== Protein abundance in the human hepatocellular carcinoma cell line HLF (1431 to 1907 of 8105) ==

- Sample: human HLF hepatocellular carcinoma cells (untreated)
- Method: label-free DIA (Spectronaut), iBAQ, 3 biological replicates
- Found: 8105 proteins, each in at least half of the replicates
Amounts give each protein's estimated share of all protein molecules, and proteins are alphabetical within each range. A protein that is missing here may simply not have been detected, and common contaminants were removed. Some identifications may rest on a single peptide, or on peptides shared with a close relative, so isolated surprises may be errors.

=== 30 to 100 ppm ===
ABCF2 (ATP-binding cassette sub-family F member 2); ABHD12 (Lysophosphatidylserine lipase ABHD12); ABHD14B (Putative protein-lysine deacylase ABHD14B); ABRAXAS2 (BRISC complex subunit Abraxas 2); ACBD3 (Golgi resident protein GCP60); ACO1 (Cytoplasmic aconitate hydratase); ACO2 (Aconitate hydratase, mitochondrial); ACSL4 (Long-chain-fatty-acid--CoA ligase 4); ADAR (Double-stranded RNA-specific adenosine deaminase).
ADD1 (Alpha-adducin); ADI1 (Acireductone dioxygenase); ADPRS (ADP-ribosylhydrolase ARH3); AFG3L2 (Mitochondrial inner membrane m-AAA protease component AFG3L2); AGFG1 (Arf-GAP domain and FG repeat-containing protein 1); AGPS (Alkyldihydroxyacetonephosphate synthase, peroxisomal); AIDA (Axin interactor, dorsalization-associated protein); AK3 (GTP:AMP phosphotransferase AK3, mitochondrial); ALDH3A2 (Aldehyde dehydrogenase family 3 member A2).
AMPD2 (AMP deaminase 2); ANLN (Anillin); AP3M1 (AP-3 complex subunit mu-1); APBB1IP (Amyloid beta A4 precursor protein-binding family B member 1-interacting protein); APOL2 (Apolipoprotein L2); APOO (MICOS complex subunit MIC26); ARFGAP1 (ADP-ribosylation factor GTPase-activating protein 1); ARFGAP2 (ADP-ribosylation factor GTPase-activating protein 2); ARFIP1 (Arfaptin-1).
ARHGAP17 (Rho GTPase-activating protein 17); ARL8A (ADP-ribosylation factor-like protein 8A); ATG3 (Ubiquitin-like-conjugating enzyme ATG3); ATL3 (Atlastin-3); ATP6V0C (V-type proton ATPase 16 kDa proteolipid subunit c); ATP6V1B2 (V-type proton ATPase subunit B, brain isoform); ATP6V1G1 (V-type proton ATPase subunit G 1); BCAS2 (Pre-mRNA-splicing factor SPF27); BLMH (Bleomycin hydrolase).
BPNT1 (3'(2'),5'-bisphosphate nucleotidase 1); BRIX1 (Ribosome biogenesis protein BRX1 homolog); BUD31 (Protein BUD31 homolog); CAMK2D (Calcium/calmodulin-dependent protein kinase type II subunit delta); CASP3 (Caspase-3); CASP8 (Caspase-8); CAT (Catalase); CBX1 (Chromobox protein homolog 1); CCDC47 (PAT complex subunit CCDC47).
CCDC50 (Coiled-coil domain-containing protein 50); CCDC6 (Coiled-coil domain-containing protein 6); CCS (Copper chaperone for superoxide dismutase); CDC123 (Translation initiation factor eIF2 assembly protein); CDC73 (Parafibromin); CDK6 (Cyclin-dependent kinase 6); CFAP20 (Cilia- and flagella-associated protein 20); CHMP4A (Charged multivesicular body protein 4a); CHRAC1 (Chromatin accessibility complex protein 1).
CIRBP (Cold-inducible RNA-binding protein); CKAP5 (Cytoskeleton-associated protein 5); CKS2 (Cyclin-dependent kinases regulatory subunit 2); CLUH (Clustered mitochondria protein homolog); CMC1 (COX assembly mitochondrial protein homolog); CNP (2',3'-cyclic-nucleotide 3'-phosphodiesterase); CNPY3 (Protein canopy homolog 3); COA7 (Cytochrome c oxidase assembly factor 7); COMMD5 (COMM domain-containing protein 5).
COPG2 (Coatomer subunit gamma-2); COPS3 (COP9 signalosome complex subunit 3); COPS5 (COP9 signalosome complex subunit 5); COPS7A (COP9 signalosome complex subunit 7a); COX5A (Cytochrome c oxidase subunit 5A, mitochondrial); CSTF1 (Cleavage stimulation factor subunit 1); CTNND1 (Catenin delta-1); CTSA (Lysosomal protective protein); CUL4B (Cullin-4B).
CYB5B (Cytochrome b5 type B); CYB5R1 (NADH-cytochrome b5 reductase 1); CYFIP1 (Cytoplasmic FMR1-interacting protein 1); CYP51A1 (Lanosterol 14-alpha demethylase); CZIB (CXXC motif containing zinc binding protein); DAP3 (Small ribosomal subunit protein mS29); DARS2 (Aspartate--tRNA ligase, mitochondrial); DCK (Deoxycytidine kinase); DCPS (m7GpppX diphosphatase).
DCTD (Deoxycytidylate deaminase); DCTN4 (Dynactin subunit 4); DDI2 (Protein DDI1 homolog 2); DDRGK1 (DDRGK domain-containing protein 1); DDX18 (ATP-dependent RNA helicase DDX18); DDX23 (Probable ATP-dependent RNA helicase DDX23); DDX39A (ATP-dependent RNA helicase DDX39A); DDX42 (ATP-dependent RNA helicase DDX42); DDX56 (Probable ATP-dependent RNA helicase DDX56).
DDX59 (Probable ATP-dependent RNA helicase DDX59); DECR1 (2,4-dienoyl-CoA reductase [(3E)-enoyl-CoA-producing], mitochondrial); DIABLO (Diablo IAP-binding mitochondrial protein); DIAPH1 (Protein diaphanous homolog 1); DIMT1 (Dimethyladenosine transferase); DNAJA3 (DnaJ homolog subfamily A member 3, mitochondrial); DNAJB11 (DnaJ homolog subfamily B member 11); DNAJC15 (DnaJ homolog subfamily C member 15); DNM2 (Dynamin-2).
DNMT1 (DNA (cytosine-5)-methyltransferase 1); DNPEP (Aspartyl aminopeptidase); DPM1 (Dolichol-phosphate mannosyltransferase subunit 1); DPYSL5 (Dihydropyrimidinase-related protein 5); DRG2 (Developmentally-regulated GTP-binding protein 2); ECI2 (Enoyl-CoA delta isomerase 2); EFCAB13 (EF-hand calcium-binding domain-containing protein 13); EIF2B1 (Translation initiation factor eIF2B subunit alpha); EMC2 (ER membrane protein complex subunit 2).
EPHA2 (Ephrin type-A receptor 2); EPN1 (Epsin-1); ERBIN (Erbin); ETHE1 (Persulfide dioxygenase ETHE1, mitochondrial); EXOSC1 (Exosome complex component CSL4); EXOSC2 (Exosome complex component RRP4); EXOSC4 (Exosome complex component RRP41); FDXR (NADPH:adrenodoxin oxidoreductase, mitochondrial); FERMT2 (Fermitin family homolog 2).
FIP1L1 (Pre-mRNA 3'-end-processing factor FIP1); FKBP8 (Peptidyl-prolyl cis-trans isomerase FKBP8); FLII (Protein flightless-1 homolog); FN3KRP (Ketosamine-3-kinase); FTO (Alpha-ketoglutarate-dependent dioxygenase FTO); FTSJ3 (pre-rRNA 2'-O-ribose RNA methyltransferase FTSJ3); FUBP3 (Far upstream element-binding protein 3); GADD45GIP1 (Large ribosomal subunit protein mL64); GALE (UDP-glucose 4-epimerase).
GAMT (Guanidinoacetate N-methyltransferase); GET4 (Golgi to ER traffic protein 4 homolog); GFUS (GDP-L-fucose synthase); GGCT (Gamma-glutamylcyclotransferase); GMNN (Geminin); GMPPA (Mannose-1-phosphate guanylyltransferase regulatory subunit alpha); GNA11 (Guanine nucleotide-binding protein subunit alpha-11); GNL1 (Guanine nucleotide-binding protein-like 1); GNPNAT1 (Glucosamine 6-phosphate N-acetyltransferase).
GOSR2 (Golgi SNAP receptor complex member 2); GPD2 (Glycerol-3-phosphate dehydrogenase, mitochondrial); GPKOW (G-patch domain and KOW motifs-containing protein); GPX8 (Probable glutathione peroxidase 8); GSDMD (Gasdermin-D); GSN (Gelsolin); GSTK1 (Glutathione S-transferase kappa 1); GSTM3 (Glutathione S-transferase Mu 3); GTF2I (General transcription factor II-I).
HACD3 (Very-long-chain (3R)-3-hydroxyacyl-CoA dehydratase 3); HARS2 (Histidine--tRNA ligase, mitochondrial); HAS1 (Hyaluronan synthase 1); HAT1 (Histone acetyltransferase type B catalytic subunit); HCCS (Holocytochrome c-type synthase); HCFC1 (Host cell factor 1); HDDC2 (5'-deoxynucleotidase HDDC2); HELLS (Lymphoid-specific helicase); HEXB (Beta-hexosaminidase subunit beta).
HEXIM1 (Protein HEXIM1); HGH1 (Protein HGH1 homolog); HGS (Hepatocyte growth factor-regulated tyrosine kinase substrate); HIBADH (3-hydroxyisobutyrate dehydrogenase, mitochondrial); HK1 (Hexokinase-1); HMBS (Porphobilinogen deaminase); HMGCS1 (Hydroxymethylglutaryl-CoA synthase, cytoplasmic); HMGN4 (High mobility group nucleosome-binding domain-containing protein 4); HPF1 (Histone PARylation factor 1).
HSP90AB4P (Putative heat shock protein HSP 90-beta 4); HYPK (Huntingtin-interacting protein K); IDE (Insulin-degrading enzyme); IDH3B (Isocitrate dehydrogenase [NAD] subunit beta, mitochondrial); IFI35 (Interferon-induced 35 kDa protein); IFT25 (Intraflagellar transport protein 25 homolog); IFT27 (Intraflagellar transport protein 27 homolog); IGBP1 (Immunoglobulin-binding protein 1); IGFBP7 (Insulin-like growth factor-binding protein 7).
IK (Protein Red); IKBIP (Inhibitor of nuclear factor kappa-B kinase-interacting protein); ILKAP (Integrin-linked kinase-associated serine/threonine phosphatase 2C); IMPA1 (Inositol monophosphatase 1); IPO9 (Importin-9); IST1 (IST1 homolog); KIF2A (Kinesin-like protein KIF2A); KIF4A (Chromosome-associated kinesin KIF4A); KIFBP (KIF-binding protein).
KPNA3 (Importin subunit alpha-4); KPNA4 (Importin subunit alpha-3); KPNA6 (Importin subunit alpha-7); KRR1 (KRR1 small subunit processome component homolog); LAMP1 (Lysosome-associated membrane glycoprotein 1); LAMP2 (Lysosome-associated membrane glycoprotein 2); LAMTOR1 (Ragulator complex protein LAMTOR1); LANCL1 (Glutathione S-transferase LANCL1); LARP4 (La-related protein 4).
LBR (Delta(14)-sterol reductase LBR); LEMD2 (LEM domain-containing protein 2); LGALS3 (Galectin-3); LIN7A (Protein lin-7 homolog A); LMCD1 (LIM and cysteine-rich domains protein 1); LONP1 (Lon protease homolog, mitochondrial); LRRC20 (Leucine-rich repeat-containing protein 20); LRRC40 (Leucine-rich repeat-containing protein 40); LSM1 (U6 snRNA-associated Sm-like protein LSm1).
LSM12 (Protein LSM12); LSS (Lanosterol synthase); LYAR (Cell growth-regulating nucleolar protein); LYPLA2 (Acyl-protein thioesterase 2); LYRM4 (LYR motif-containing protein 4); LZIC (Protein LZIC); MACF1 (Microtubule-actin cross-linking factor 1, isoforms 1/2/3/4/5); MAD2L1 (Mitotic spindle assembly checkpoint protein MAD2A); MAGEA6 (Melanoma-associated antigen 6).
MAGEC2 (Melanoma-associated antigen C2); MAGED2 (Melanoma-associated antigen D2); MAP2K2 (Dual specificity mitogen-activated protein kinase kinase 2); MAP7D1 (MAP7 domain-containing protein 1); MAPRE2 (Microtubule-associated protein RP/EB family member 2); MAVS (Mitochondrial antiviral-signaling protein); MCCC2 (Methylcrotonoyl-CoA carboxylase beta chain, mitochondrial); MCRIP1 (Mapk-regulated corepressor-interacting protein 1); MEAK7 (MTOR-associated protein MEAK7).
MESD (LRP chaperone MESD); METTL1 (tRNA (guanine-N(7)-)-methyltransferase); MICOS13 (MICOS complex subunit MIC13); MKI67 (Proliferation marker protein Ki-67); MOB1B (MOB kinase activator 1B); MOCS2 (Molybdopterin synthase sulfur carrier subunit); MPST (3-mercaptopyruvate sulfurtransferase); MRFAP1 (MORF4 family-associated protein 1); MRPL16 (Large ribosomal subunit protein uL16m).
MRPL18 (Large ribosomal subunit protein uL18m); MRPL23 (Large ribosomal subunit protein uL23m); MRPL24 (Large ribosomal subunit protein uL24m); MRPL38 (Large ribosomal subunit protein mL38); MRPL4 (Large ribosomal subunit protein uL4m); MRPL43 (Large ribosomal subunit protein mL43); MRPL47 (Large ribosomal subunit protein uL29m); MRPL49 (Large ribosomal subunit protein mL49); MRPL50 (Large ribosomal subunit protein mL50).
MRPL53 (Large ribosomal subunit protein mL53); MRPL54 (Large ribosomal subunit protein mL54); MRPL58 (Large ribosomal subunit protein mL62); MRPL9 (Large ribosomal subunit protein bL9m); MRPS16 (Small ribosomal subunit protein bS16m); MRPS17 (Small ribosomal subunit protein uS17m); MRPS18A (Large ribosomal subunit protein mL66); MRPS21 (Small ribosomal subunit protein bS21m); MRPS22 (Small ribosomal subunit protein mS22).
MRPS27 (Small ribosomal subunit protein mS27); MRPS33 (Small ribosomal subunit protein mS33); MRRF (Ribosome-recycling factor, mitochondrial); MTA2 (Metastasis-associated protein MTA2); MVD (Diphosphomevalonate decarboxylase); MYADM (Myeloid-associated differentiation marker); MYBBP1A (Myb-binding protein 1A); NAE1 (NEDD8-activating enzyme E1 regulatory subunit); NAPG (Gamma-soluble NSF attachment protein).
NAT10 (RNA cytidine acetyltransferase); NCAPH (Condensin complex subunit 2); NCLN (BOS complex subunit NCLN); NCOA5 (Nuclear receptor coactivator 5); NDUFA12 (NADH dehydrogenase [ubiquinone] 1 alpha subcomplex subunit 12); NDUFA2 (NADH dehydrogenase [ubiquinone] 1 alpha subcomplex subunit 2); NDUFAF3 (NADH dehydrogenase [ubiquinone] 1 alpha subcomplex assembly factor 3); NDUFB1 (NADH dehydrogenase [ubiquinone] 1 beta subcomplex subunit 1); NDUFS1 (NADH-ubiquinone oxidoreductase 75 kDa subunit, mitochondrial).
NDUFS2 (NADH dehydrogenase [ubiquinone] iron-sulfur protein 2, mitochondrial); NDUFS5 (NADH dehydrogenase [ubiquinone] iron-sulfur protein 5); NDUFV1 (NADH dehydrogenase [ubiquinone] flavoprotein 1, mitochondrial); NDUFV2 (NADH dehydrogenase [ubiquinone] flavoprotein 2, mitochondrial); NEK7 (Serine/threonine-protein kinase Nek7); NELFE (Negative elongation factor E); NENF (Neudesin); NFU1 (NFU1 iron-sulfur cluster scaffold homolog, mitochondrial); NHLRC2 (NHL repeat-containing protein 2).
NIT1 (Deaminated glutathione amidase); NKRF (NF-kappa-B-repressing factor); NME3 (Nucleoside diphosphate kinase 3); NME7 (Nucleoside diphosphate kinase homolog 7); NMI (N-myc-interactor); NNMT (Nicotinamide N-methyltransferase); NOC2L (Nucleolar complex protein 2 homolog); NOLC1 (Nucleolar and coiled-body phosphoprotein 1); NOP53 (Ribosome biogenesis protein NOP53).
NOSIP (Nitric oxide synthase-interacting protein); NPLOC4 (Nuclear protein localization protein 4 homolog); NRAS (GTPase NRas); NRDC (Nardilysin); NSDHL (Sterol-4-alpha-carboxylate 3-dehydrogenase, decarboxylating); NTMT1 (N-terminal Xaa-Pro-Lys N-methyltransferase 1); NUCB1 (Nucleobindin-1); NUDT1 (Oxidized purine nucleoside triphosphate hydrolase); NUDT3 (Diphosphoinositol polyphosphate phosphohydrolase 1).
NUMA1 (Nuclear mitotic apparatus protein 1); NUP153 (Nuclear pore complex protein Nup153); NUP37 (Nucleoporin Nup37); NUP54 (Nucleoporin p54); OCIAD2 (OCIA domain-containing protein 2); OGA (Protein O-GlcNAcase); OGDH (2-oxoglutarate dehydrogenase complex component E1); ORMDL2 (ORM1-like protein 2); OSTC (Oligosaccharyltransferase complex subunit OSTC).
PACSIN2 (Protein kinase C and casein kinase substrate in neurons protein 2); PADI2 (Protein-arginine deiminase type-2); PARD6B (Partitioning defective 6 homolog beta); PCLAF (PCNA-associated factor); PCYOX1 (Prenylcysteine oxidase 1); PDCL3 (Phosducin-like protein 3); PDE6D (Retinal rod rhodopsin-sensitive cGMP 3',5'-cyclic phosphodiesterase subunit delta); PDXDC1 (Pyridoxal-dependent decarboxylase domain-containing protein 1); PDXK (Pyridoxal kinase).
PELP1 (Proline-, glutamic acid- and leucine-rich protein 1); PES1 (Pescadillo homolog); PHLDA1 (Pleckstrin homology-like domain family A member 1); PICALM (Phosphatidylinositol-binding clathrin assembly protein); PIN4 (Peptidyl-prolyl cis-trans isomerase NIMA-interacting 4); PLOD1 (Procollagen-lysine,2-oxoglutarate 5-dioxygenase 1); PLOD2 (Procollagen-lysine,2-oxoglutarate 5-dioxygenase 2); PMM2 (Phosphomannomutase 2); PNN (Pinin).
PNPO (Pyridoxine-5'-phosphate oxidase); PNPT1 (Polyribonucleotide nucleotidyltransferase 1, mitochondrial); POLDIP2 (Polymerase delta-interacting protein 2); POLDIP3 (Polymerase delta-interacting protein 3); POLE3 (DNA polymerase epsilon subunit 3); POLR1E (DNA-directed RNA polymerase I subunit RPA49); POLR2B (DNA-directed RNA polymerase II subunit RPB2); POLR2E (DNA-directed RNA polymerases I, II, and III subunit RPABC1); POLR2K (DNA-directed RNA polymerases I, II, and III subunit RPABC4).
PPAT (Amidophosphoribosyltransferase); PPCS (Phosphopantothenate--cysteine ligase); PPHLN1 (Periphilin-1); PPIF (Peptidyl-prolyl cis-trans isomerase F, mitochondrial); PPP1R11 (E3 ubiquitin-protein ligase PPP1R11); PPP1R12A (Protein phosphatase 1 regulatory subunit 12A); PPP2R2A (Serine/threonine-protein phosphatase 2A 55 kDa regulatory subunit B alpha isoform); PPP4C (Serine/threonine-protein phosphatase 4 catalytic subunit); PPP5C (Serine/threonine-protein phosphatase 5).
PPP6C (Serine/threonine-protein phosphatase 6 catalytic subunit); PPT1 (Palmitoyl-protein thioesterase 1); PRAF2 (PRA1 family protein 2); PREP (Prolyl endopeptidase); PRKRA (Interferon-inducible double-stranded RNA-dependent protein kinase activator A); PRPF3 (U4/U6 small nuclear ribonucleoprotein Prp3); PRPF31 (U4/U6 small nuclear ribonucleoprotein Prp31); PRPF40A (Pre-mRNA-processing factor 40 homolog A); PRPF6 (Pre-mRNA-processing factor 6).
PRPSAP2 (Phosphoribosyl pyrophosphate synthase-associated protein 2); PRRC2C (Protein PRRC2C); PSMG2 (Proteasome assembly chaperone 2); PSPH (Phosphoserine phosphatase); PTPA (Serine/threonine-protein phosphatase 2A activator); PTPN11 (Tyrosine-protein phosphatase non-receptor type 11); PTRHD1 (Putative peptidyl-tRNA hydrolase PTRHD1); PWP1 (Periodic tryptophan protein 1 homolog); PYCR2 (Pyrroline-5-carboxylate reductase 2).
RAB11B (Ras-related protein Rab-11B); RAB13 (Ras-related protein Rab-13); RAB32 (Ras-related protein Rab-32); RAD50 (DNA repair protein RAD50); RALA (Ras-related protein Ral-A); RAP1A (Ras-related protein Rap-1A); RBM10 (RNA-binding protein 10); RBM22 (Pre-mRNA-splicing factor RBM22); RFC3 (Replication factor C subunit 3).
RIN1 (Ras and Rab interactor 1); RNASEH2C (Ribonuclease H2 subunit C); RNPEP (Aminopeptidase B); ROBO1 (Roundabout homolog 1); RPAP3 (RNA polymerase II-associated protein 3); RPF2 (Ribosome production factor 2 homolog); RPRD1A (Regulation of nuclear pre-mRNA domain-containing protein 1A); RPS19BP1 (Active regulator of SIRT1); RPS27A (Ubiquitin-ribosomal protein eS31 fusion protein).
RRP12 (RRP12-like protein); RSL24D1 (Probable ribosome biogenesis protein RLP24); RTCA (RNA 3'-terminal phosphate cyclase); RWDD4 (RWD domain-containing protein 4); SAFB (Scaffold attachment factor B1); SAMHD1 (Deoxynucleoside triphosphate triphosphohydrolase SAMHD1); SAR1B (Small COPII coat GTPase SAR1B); SART1 (U4/U6.U5 tri-snRNP-associated protein 1); SCFD1 (Sec1 family domain-containing protein 1).
SCO1 (Protein SCO1 homolog, mitochondrial); SCP2 (Sterol carrier protein 2); SDCBP (Syntenin-1); SEC23A (Protein transport protein Sec23A); SEC63 (Translocation protein SEC63 homolog); SEPHS1 (Selenide, water dikinase 1); SH3BGRL (Adapter SH3BGRL); SH3GLB1 (Endophilin-B1); SKIC8 (Superkiller complex protein 8).
SLC25A1 (Tricarboxylate transport protein, mitochondrial); SLC25A10 (Mitochondrial dicarboxylate carrier); SLC25A22 (Mitochondrial glutamate carrier 1); SLK (STE20-like serine/threonine-protein kinase); SLX9 (Ribosome biogenesis protein SLX9 homolog); SMAD1 (Mothers against decapentaplegic homolog 1); SMAD2 (Mothers against decapentaplegic homolog 2); SMAP1 (Stromal membrane-associated protein 1); SMARCB1 (SWI/SNF-related matrix-associated actin-dependent regulator of chromatin subfamily B member 1).
SMC2 (Structural maintenance of chromosomes protein 2); SMC4 (Structural maintenance of chromosomes protein 4); SMN1 (Survival motor neuron protein); SMNDC1 (Survival of motor neuron-related-splicing factor 30); SMU1 (WD40 repeat-containing protein SMU1); SNAP29 (Synaptosomal-associated protein 29); SNRNP27 (U4/U6.U5 small nuclear ribonucleoprotein 27 kDa protein); SNRPB2 (U2 small nuclear ribonucleoprotein B''); SNX6 (Sorting nexin-6).
SON (Protein SON); SPARC (SPARC); SPDL1 (Protein Spindly); SRA1 (Steroid receptor RNA activator 1); SRP19 (Signal recognition particle 19 kDa protein); SRP54 (Signal recognition particle subunit SRP54); SRRM2 (Serine/arginine repetitive matrix protein 2); SSU72 (RNA polymerase II subunit A C-terminal domain phosphatase SSU72); SSX1 (Protein SSX1).
STAT3 (Signal transducer and activator of transcription 3); STK24 (Serine/threonine-protein kinase 24); STK38L (Serine/threonine-protein kinase 38-like); STK4 (Serine/threonine-protein kinase 4); STUB1 (E3 ubiquitin-protein ligase CHIP); SUCLG1 (Succinate--CoA ligase [ADP/GDP-forming] subunit alpha, mitochondrial); SUCLG2 (Succinate--CoA ligase [GDP-forming] subunit beta, mitochondrial); SUPT4H1 (Transcription elongation factor SPT4); SVIL (Supervillin).
SWAP70 (Switch-associated protein 70); SYAP1 (Synapse-associated protein 1); TAPBP (Tapasin); TBC1D15 (TBC1 domain family member 15); TGFBR2 (TGF-beta receptor type-2); THEM6 (Protein THEM6); THYN1 (Thymocyte nuclear protein 1); TIMM23 (Mitochondrial import inner membrane translocase subunit Tim23); TIMM44 (Mitochondrial import inner membrane translocase subunit TIM44).
TIMM50 (Mitochondrial import inner membrane translocase subunit TIM50); TIMM9 (Mitochondrial import inner membrane translocase subunit Tim9); TM9SF4 (Transmembrane 9 superfamily member 4); TMA16 (Translation machinery-associated protein 16); TMED2 (Transmembrane emp24 domain-containing protein 2); TMED5 (Transmembrane emp24 domain-containing protein 5); TMEM128 (Transmembrane protein 128); TMEM230 (Transmembrane protein 230); TMEM256 (Transmembrane protein 256).
TMX2 (Thioredoxin-related transmembrane protein 2); TMX3 (Protein disulfide-isomerase TMX3); TOR1AIP1 (Torsin-1A-interacting protein 1); TPR (Nucleoprotein TPR); TPX2 (Targeting protein for Xklp2); TRA2A (Transformer-2 protein homolog alpha); TRIM11 (E3 ubiquitin-protein ligase TRIM11); TRIP10 (Cdc42-interacting protein 4); TSG101 (Tumor susceptibility gene 101 protein).
TTC9C (Tetratricopeptide repeat protein 9C); TTLL12 (Tubulin--tyrosine ligase-like protein 12); UBE2E3 (Ubiquitin-conjugating enzyme E2 E3); UBE2V2 (Ubiquitin-conjugating enzyme E2 variant 2); UBL4A (Ubiquitin-like protein 4A); UCHL3 (Ubiquitin carboxyl-terminal hydrolase isozyme L3); UMPS (Uridine 5'-monophosphate synthase); UNC45A (Protein unc-45 homolog A); UQCC2 (Ubiquinol-cytochrome c reductase complex assembly factor 2).
UQCR10 (Cytochrome b-c1 complex subunit 9); USP10 (Ubiquitin carboxyl-terminal hydrolase 10); USP39 (Ubiquitin carboxyl-terminal hydrolase 39); USP7 (Ubiquitin carboxyl-terminal hydrolase 7); UTP14A (U3 small nucleolar RNA-associated protein 14 homolog A); UTP18 (U3 small nucleolar RNA-associated protein 18 homolog); VAMP3 (Vesicle-associated membrane protein 3); VMA21 (Vacuolar ATPase assembly integral membrane protein VMA21); VRK1 (Serine/threonine-protein kinase VRK1).
WASF2 (Actin-binding protein WASF2); WASHC3 (WASH complex subunit 3); WDR12 (Ribosome biogenesis protein WDR12); WDR18 (WD repeat-containing protein 18); XPNPEP1 (Xaa-Pro aminopeptidase 1); YTHDF3 (YTH domain-containing family protein 3); ZFR (Zinc finger RNA-binding protein); ZNF593 (Zinc finger protein 593); ZPR1 (Zinc finger protein ZPR1).